## CIR1 (Probable electron transfer flavoprotein subunit beta), Saccharomyces cerevisiae

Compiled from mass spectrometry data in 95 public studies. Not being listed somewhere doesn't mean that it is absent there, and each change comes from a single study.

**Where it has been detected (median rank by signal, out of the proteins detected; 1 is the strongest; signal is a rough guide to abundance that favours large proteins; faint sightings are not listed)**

colonies: #680 of 2500 (1 study)
meiotic cells: #720 of 2600 (1 study)
cultured cells: #820 of 3000 (81 studies, middle half 640 to 1000)

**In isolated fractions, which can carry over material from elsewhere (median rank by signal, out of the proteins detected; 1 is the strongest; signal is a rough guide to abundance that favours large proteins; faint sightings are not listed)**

cultured cells, mitochondria: #210 of 2600 (7 studies, 130 to 350)
cultured cells, nucleus: #310 of 3300 (1 study)
cultured cells, 3,000 g pellet: #380 of 3900 (1 study)
cultured cells, 1,000 g pellet: #470 of 3900 (1 study)
cultured cells, vacuolar membrane: #720 of 2600 (1 study)
cultured cells, soluble fraction: #750 of 2700 (1 study)
cultured cells, 6,000 g pellet: #1100 of 4000 (1 study)

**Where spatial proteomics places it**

mitochondrion: yeast cells

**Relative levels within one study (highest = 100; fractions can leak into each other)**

fractions of cultured cells: whole 100, crude membranes 93, carbonate-washed membranes 23, ER membranes, Rtn1 immunoisolation 19
fractions of cultured cells: 3,000 g pellet 100, 1,000 g pellet 64, 6,000 g pellet 21, 24,000 g pellet 3

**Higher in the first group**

Saccharomyces cerevisiae chemostat cultures at dilution rate 0.2 per hour; nitrogen limitation (C/N 50) vs carbon limitation: 1.3x (n=2)
chromatin fraction of alpha-factor G1-arrested Saccharomyces cerevisiae cells; Zeocin vs untreated, in wild-type cells: 1.4x (n=3)
clarified lysate of Saccharomyces cerevisiae BY4742 cells from log-phase culture; desiccated and rehydrated soluble fraction vs total lysate: 1.9x (n=3)
Saccharomyces cerevisiae cells; ethanol vs glucose as carbon source, wild type: 1.8x (n=4)

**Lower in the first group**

Saccharomyces cerevisiae bioethanol strain Ethanol Red grown in anaerobic glucose-limited chemostats; 12 °C vs 30 °C: 3.3x (n=3)

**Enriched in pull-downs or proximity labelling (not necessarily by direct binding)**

Psd1-His containing complexes from mitochondria of Saccharomyces cerevisiae; Psd1-His vs untagged wild type: 4x (n=4)